== maeA NAD-dependent malic enzyme 2, Bacillus subtilis [P45868] ==

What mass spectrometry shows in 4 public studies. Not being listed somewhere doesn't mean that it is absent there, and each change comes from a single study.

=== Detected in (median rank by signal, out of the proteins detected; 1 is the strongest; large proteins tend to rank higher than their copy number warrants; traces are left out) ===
cultured cells  rank 1300 of 1900 (2 studies, 1100 to 1400)
pellicle biofilm  rank 1400 of 2500 (1 study)

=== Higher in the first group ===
transition phase vs late exponential phase, (p)ppGpp0 mutant — Bacillus subtilis 168 cells grown in LB — 1.7-fold (n=4)
ymcA deletion vs wild type, late exponential phase — Bacillus subtilis 168 cells grown in LB — 1.9-fold (n=4)
20 h vs 8 h of biofilm growth — pellicle biofilm of Bacillus subtilis NCIB 3610 — 2.6-fold (n=3)

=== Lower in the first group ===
3% ethanol (60 min) vs untreated — Bacillus subtilis PY79 wild-type cells — 1.8-fold (n=3)